Tmem167b, Protein kish-B, Mus musculus

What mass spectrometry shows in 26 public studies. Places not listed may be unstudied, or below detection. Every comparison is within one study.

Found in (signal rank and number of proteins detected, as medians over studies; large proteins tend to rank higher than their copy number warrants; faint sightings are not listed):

spinal cord stem cell cultures; no. 1500 of 7700 (1 study)
primary neurons; no. 3700 of 9200 (1 study)
pancreas; no. 3700 of 7400 (2 studies, 3200 to 4200)
fibroblasts; no. 4200 of 7900 (1 study)
B16 cells; no. 3700 of 5600 (1 study)
liver; no. 4500 of 8000 (2 studies, 4200 to 4900)
tenocytes; no. 4000 of 6200 (1 study)
embryonic stem cells; no. 4400 of 7200 (1 study)
CD8+ T cells; no. 4700 of 7400 (2 studies, 4400 to 5100)
intestine; no. 5000 of 8000 (1 study)
embryonic fibroblasts; no. 5000 of 7600 (4 studies, 4400 to 5800)
IMG microglial cells; no. 5300 of 8100 (1 study)
B16-F10 cells; no. 5100 of 7400 (1 study)
thoracic aorta; no. 5300 of 7900 (1 study)
lung; no. 5800 of 8800 (2 studies, 5700 to 5900)

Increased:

B cells purified from lymph nodes of adult C57BL/6 mice | anti-CD40 (40 h) vs naive | quantified only in CD40 (n=3)
primary CD4+ T cells from mice transduced with an empty vector | CD3/CD28 activation for 24 h vs non-stimulated, empty vector | 1.6x (n=4)
in vitro activated cytotoxic T lymphocytes from mouse, maintained in IL-2 | Usp30 knockout vs wild type, both restimulated with anti-CD3 for 4.5 h plus cycloheximide | 1.7x (n=4)

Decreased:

brain of C57BL/6J mice | 4 weeks vs 1 week of age | 2.7x (n=9)
liver of male C57BL/6 mice | NPLC0393 vs no NPLC0393, both with CCl4 | 1.5x (n=3)